**EIF4EBP1, Eukaryotic translation initiation factor 4E binding protein 1 in Sus scrofa**

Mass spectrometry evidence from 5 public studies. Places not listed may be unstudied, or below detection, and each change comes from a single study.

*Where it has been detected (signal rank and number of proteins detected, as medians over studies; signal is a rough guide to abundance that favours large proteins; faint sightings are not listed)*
skeletal muscle	#300 of 780 (1 study)
pancreatic ductal organoids	#1400 of 8300 (1 study)
pancreas	#1700 of 6500 (2 studies, 550 to 2800)
longissimus dorsi muscle	#1700 of 5100 (1 study)